== Brain myelin proteome of Fa2h knockout versus wild-type mice at 13 months of age ==

Fatty acid 2-hydroxylase (FA2H) makes the 2-hydroxylated fatty acids built into sphingolipids such as galactosylceramide and sulfatide, which are especially abundant in the myelin sheath. Loss of FA2H causes the human neurodegenerative disorder spastic paraplegia 35 (SPG35), and Fa2h knockout mice show a similar late-onset disease. Here myelin was purified from whole brains of 13-month-old knockout and wild-type mice by sucrose density gradient centrifugation and compared by isobaric tandem mass tag labelling.

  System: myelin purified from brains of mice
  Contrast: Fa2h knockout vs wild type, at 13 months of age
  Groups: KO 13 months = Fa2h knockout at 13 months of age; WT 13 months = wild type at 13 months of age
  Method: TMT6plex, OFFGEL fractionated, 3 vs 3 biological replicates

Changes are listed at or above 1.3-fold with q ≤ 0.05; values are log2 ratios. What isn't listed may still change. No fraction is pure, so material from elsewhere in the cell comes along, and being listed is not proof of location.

Of 1033 proteins compared, 91 were higher and 65 lower in “KO 13 months” than in “WT 13 months”.

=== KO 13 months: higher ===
  Gfap, Glial fibrillary acidic protein: +1.3, 3/3 agree
  Ccdc124, Coiled-coil domain-containing protein 124: +1.0, 2/2 agree
  Tnik, Traf2 and NCK-interacting protein kinase: +1.0, 3/3 agree
  Mapt, Microtubule-associated protein tau: +1.0, 3/3 agree
  Ptn, Pleiotrophin: +0.9, 3/3 agree
  Wasl, Actin nucleation-promoting factor WASL: +0.9, 3/3 agree
  Map2, Microtubule-associated protein 2: +0.9, 3/3 agree
  Ckap5, Cytoskeleton-associated protein 5: +0.9, 3/3 agree
  Grm2, Metabotropic glutamate receptor 2: +0.9, 2/2 agree
  Erbin, Erbin: +0.9, 3/3 agree
  Apoe, Apolipoprotein E: +0.8, 3/3 agree
  Ilk, Scaffold protein ILK: +0.8, 2/2 agree
  Asap1, Arf-GAP with SH3 domain, ANK repeat and PH domain-containing protein 1: +0.8, 2/2 agree
  Slk, STE20-like serine/threonine-protein kinase: +0.8, 3/3 agree
  Htra1, Serine protease HTRA1: +0.8, 3/3 agree
  Edil3, EGF-like repeat and discoidin I-like domain-containing protein 3: +0.8, 3/3 agree
  Clasp2, CLIP-associating protein 2: +0.7, 3/3 agree
  Mcam, Cell surface glycoprotein MUC18: +0.7, 3/3 agree
  Hmgn2, Non-histone chromosomal protein HMG-17: +0.7, 3/3 agree
  Bsn, Protein bassoon: +0.7, 3/3 agree
  Atp5if1, ATPase inhibitor, mitochondrial: +0.7, 3/3 agree
  Dnm1, Dynamin-1: +0.7, 3/3 agree
  Ppib, Peptidyl-prolyl cis-trans isomerase B: +0.7, 3/3 agree
  Mink1, Misshapen-like kinase 1: +0.7, 3/3 agree
  Taok2, Serine/threonine-protein kinase TAO2: +0.7, 3/3 agree
  Pacsin2, Protein kinase C and casein kinase substrate in neurons protein 2: +0.7, 3/3 agree
  Dhrs1, Dehydrogenase/reductase SDR family member 1: +0.7, 3/3 agree
  Hip1r, Huntingtin-interacting protein 1-related protein: +0.7, 3/3 agree
  Plcb3, 1-phosphatidylinositol 4,5-bisphosphate phosphodiesterase beta-3: +0.7, 3/3 agree
  Fnbp1, Formin-binding protein 1: +0.6, 3/3 agree
  Unc5b/Unc5c, Netrin receptor UNC5B: +0.6, 3/3 agree
  Dnm3, Dynamin-3: +0.6, 3/3 agree
  Msn, Moesin: +0.6, 3/3 agree
  Gprc5b, G-protein coupled receptor family C group 5 member B: +0.6, 3/3 agree
  Tppp, Tubulin polymerization-promoting protein: +0.6, 3/3 agree
  Coro1c, Coronin-1C: +0.6, 3/3 agree
  Plcb4, 1-phosphatidylinositol 4,5-bisphosphate phosphodiesterase: +0.6, 3/3 agree
  Map4, Microtubule-associated protein 4: +0.6, 3/3 agree
  Bud31, Protein BUD31 homolog: +0.6, 2/2 agree
  Arhgef11, Rho guanine nucleotide exchange factor 11: +0.6, 2/2 agree
  Opalin, Opalin: +0.6, 3/3 agree
  Rdx, Radixin: +0.6, 3/3 agree
  Ddx3y/D1Pas1/Ddx3x, ATP-dependent RNA helicase DDX3Y: +0.6, 3/3 agree
  Cacybp, Calcyclin-binding protein: +0.6, 3/3 agree
  C2cd4c, C2 calcium-dependent domain-containing protein 4C: +0.6, 2/2 agree
  Cdh13, Cadherin-13: +0.6, 3/3 agree
  Trim2, Tripartite motif-containing protein 2: +0.6, 3/3 agree
  Cadm4, Cell adhesion molecule 4: +0.5, 3/3 agree
  Ermp1, Endoplasmic reticulum metallopeptidase 1: +0.5, 3/3 agree
  Tbc1d10b, TBC1 domain family member 10B: +0.5, 3/3 agree
  Phldb1, Pleckstrin homology-like domain family B member 1: +0.5, 3/3 agree
  Ezr, Ezrin: +0.5, 3/3 agree
  Matk, Megakaryocyte-associated tyrosine-protein kinase: +0.5, 2/2 agree
  Rdh11, Retinol dehydrogenase 11: +0.5, 3/3 agree
  Ubl3, Ubiquitin-like protein 3: +0.5, 3/3 agree
  Ganab, Neutral alpha-glucosidase AB: +0.5, 3/3 agree
  Myo18a, Unconventional myosin-XVIIIa: +0.5, 3/3 agree
  Cntfr, Ciliary neurotrophic factor receptor subunit alpha: +0.5, 2/2 agree
  Gap43, Neuromodulin: +0.5, 3/3 agree
  Shh, Sonic hedgehog protein: +0.5, 3/3 agree
  Vamp3, Vesicle-associated membrane protein 3: +0.5, 3/3 agree
  Prkcsh, Glucosidase 2 subunit beta: +0.5, 3/3 agree
  Trim3, Tripartite motif-containing protein 3: +0.5, 3/3 agree
  Lamp1, Lysosome-associated membrane glycoprotein 1: +0.5, 3/3 agree
  Srcin1, SRC kinase signaling inhibitor 1: +0.5, 3/3 agree
  Vcan, Versican core protein: +0.5, 2/2 agree
  Rab11b/Rab11a, Ras-related protein Rab-11B: +0.5, 3/3 agree
  Taok1, Serine/threonine-protein kinase TAO1: +0.4, 3/3 agree
  Map7d2, MAP7 domain-containing protein 2: +0.4, 3/3 agree
  Nipa1, Magnesium transporter NIPA1: +0.4, 3/3 agree
  Rap2a, Ras-related protein Rap-2a: +0.4, 3/3 agree
  Canx, Calnexin: +0.4, 3/3 agree
  Nt5e, 5'-nucleotidase: +0.4, 3/3 agree
  Dst, Dystonin: +0.4, 3/3 agree
  Kif5b, Kinesin-1 heavy chain: +0.4, 3/3 agree
  Elmo1, Engulfment and cell motility protein 1: +0.4, 3/3 agree
  Ddx6, Probable ATP-dependent RNA helicase DDX6: +0.4, 3/3 agree
  Hcn4, Potassium/sodium hyperpolarization-activated cyclic nucleotide-gated channel 4: +0.4, 3/3 agree
  Cd81, CD81 antigen: +0.4, 3/3 agree
  Itm2b, Integral membrane protein 2B: +0.4, 3/3 agree
  Ppp1r16b, Protein phosphatase 1 regulatory inhibitor subunit 16B: +0.4, 3/3 agree
  Map7d1, MAP7 domain-containing protein 1: +0.4, 3/3 agree
  P4hb, Protein disulfide-isomerase: +0.4, 3/3 agree
  Dnm2, Dynamin-2: +0.4, 2/2 agree
  Plekhb1, Pleckstrin homology domain-containing family B member 1: +0.4, 3/3 agree
  Erlin2/Erlin1, Erlin-2: +0.4, 3/3 agree
  Arhgef9, Rho guanine nucleotide exchange factor 9: +0.4, 3/3 agree
  Amph, Amphiphysin: +0.4, 3/3 agree
  Ncam2, Neural cell adhesion molecule 2: +0.4, 3/3 agree
  Atp8a1, Phospholipid-transporting ATPase IA: +0.4, 3/3 agree
  Specc1, Cytospin-B: +0.4, 3/3 agree

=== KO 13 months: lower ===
  Eci1, Enoyl-CoA delta isomerase 1, mitochondrial: -1.0, 3/3 agree
  Ass1, Argininosuccinate synthase: -1.0, 3/3 agree
  Mif, Macrophage migration inhibitory factor: -1.0, 3/3 agree
  Uqcr10, Cytochrome b-c1 complex subunit 9: -0.9, 3/3 agree
  Etfa, Electron transfer flavoprotein subunit alpha, mitochondrial: -0.9, 3/3 agree
  Fam177a1, Protein FAM177A1: -0.9, 3/3 agree
  Atp6v1a, V-type proton ATPase catalytic subunit A: -0.9, 3/3 agree
  Atp6v1b2, V-type proton ATPase subunit B, brain isoform: -0.8, 3/3 agree
  Septin4, Septin-4: -0.8, 3/3 agree
  Crmp1, Dihydropyrimidinase-related protein 1: -0.8, 2/2 agree
  Eno2, Gamma-enolase: -0.7, 3/3 agree
  Anln, Anillin: -0.7, 3/3 agree
  Ube2n, Ubiquitin-conjugating enzyme E2 N: -0.7, 3/3 agree
  Phf24, PHD finger protein 24: -0.7, 3/3 agree
  Ldhb, L-lactate dehydrogenase B chain: -0.7, 3/3 agree
  Uchl1, Ubiquitin carboxyl-terminal hydrolase isozyme L1: -0.7, 2/2 agree
  Ube2v2, Ubiquitin-conjugating enzyme E2 variant 2: -0.7, 2/2 agree
  Got2, Aspartate aminotransferase, mitochondrial: -0.6, 3/3 agree
  Ndrg1, Protein NDRG1: -0.6, 3/3 agree
  Got1, Aspartate aminotransferase, cytoplasmic: -0.6, 3/3 agree
  Sod2, Superoxide dismutase [Mn], mitochondrial: -0.6, 3/3 agree
  Acot7, Cytosolic acyl coenzyme A thioester hydrolase: -0.6, 3/3 agree
  Gdi2, Rab GDP dissociation inhibitor beta: -0.6, 3/3 agree
  Slc12a5, Solute carrier family 12 member 5: -0.6, 3/3 agree
  H4c1, Histone H4: -0.6, 3/3 agree
  Eno1, Alpha-enolase: -0.6, 3/3 agree
  Prdx2, Peroxiredoxin-2: -0.6, 3/3 agree
  Pkm, Pyruvate kinase PKM: -0.6, 3/3 agree
  Calb2, Calretinin: -0.5, 3/3 agree
  Hspe1, 10 kDa heat shock protein, mitochondrial: -0.5, 3/3 agree
  Echs1, Enoyl-CoA hydratase, mitochondrial: -0.5, 3/3 agree
  Slc6a11, Sodium- and chloride-dependent GABA transporter 3: -0.5, 3/3 agree
  Maoa, Amine oxidase [flavin-containing] A: -0.5, 3/3 agree
  Tufm, Elongation factor Tu, mitochondrial: -0.5, 3/3 agree
  Sptb, Spectrin beta chain, erythrocytic: -0.5, 3/3 agree
  Pvalb, Parvalbumin alpha: -0.5, 3/3 agree
  Tst, Thiosulfate sulfurtransferase: -0.5, 3/3 agree
  H2bc4/H2bc18/H2bc9/…, Histone H2B type 1-C/E/G: -0.5, 3/3 agree
  Mdh1, Malate dehydrogenase, cytoplasmic: -0.5, 3/3 agree
  Tpi1, Triosephosphate isomerase: -0.5, 3/3 agree
  Cplx1/Cplx2, Complexin-1: -0.5, 3/3 agree
  Arf1/Arf3/Arf2, ADP-ribosylation factor 1: -0.5, 3/3 agree
  Slc25a11, Mitochondrial 2-oxoglutarate/malate carrier protein: -0.5, 3/3 agree
  Atp5f1e, ATP synthase F(1) complex subunit epsilon, mitochondrial: -0.5, 3/3 agree
  Sncb, Beta-synuclein: -0.5, 3/3 agree
  Fth1, Ferritin heavy chain: -0.5, 3/3 agree
  Atp6v1c1, V-type proton ATPase subunit C 1: -0.5, 3/3 agree
  Aco2, Aconitate hydratase, mitochondrial: -0.5, 3/3 agree
  Vsnl1, Visinin-like protein 1: -0.5, 3/3 agree
  Tkt, Transketolase: -0.5, 3/3 agree
  Ywhag, 14-3-3 protein gamma: -0.4, 3/3 agree
  H2ac20/Hist2h2aa1/H2ac12/…, Histone H2A type 2-C: -0.4, 3/3 agree
  Gsn, Gelsolin: -0.4, 3/3 agree
  Macrod1, ADP-ribose glycohydrolase MACROD1: -0.4, 3/3 agree
  Padi2, Protein-arginine deiminase type-2: -0.4, 3/3 agree
  Sdha, Succinate dehydrogenase [ubiquinone] flavoprotein subunit, mitochondrial: -0.4, 3/3 agree
  Vat1, Synaptic vesicle membrane protein VAT-1 homolog: -0.4, 3/3 agree
  Igsf8, Immunoglobulin superfamily member 8: -0.4, 3/3 agree
  Snap91, Clathrin coat assembly protein AP180: -0.4, 3/3 agree
  Gpi, Glucose-6-phosphate isomerase: -0.4, 3/3 agree
  Mbp, Myelin basic protein: -0.4, 3/3 agree
  Rheb, GTP-binding protein Rheb: -0.4, 3/3 agree
  Pfn2, Profilin-2: -0.4, 3/3 agree
  Prdx5, Peroxiredoxin-5, mitochondrial: -0.4, 3/3 agree
  Atp5f1b, ATP synthase F(1) complex catalytic subunit beta, mitochondrial: -0.4, 3/3 agree

The strongest increases include glial fibrillary acidic protein and apolipoprotein E, which point to astrocyte activation and neuroinflammation accompanying myelin pathology. Neuronal and axonal proteins move in both directions: tau, MAP2 and bassoon are higher, while gamma-enolase, UCHL1 and CRMP1 are lower. Some of these shifts may therefore reflect differences in how much axonal material co-purifies with myelin rather than changes within myelin itself.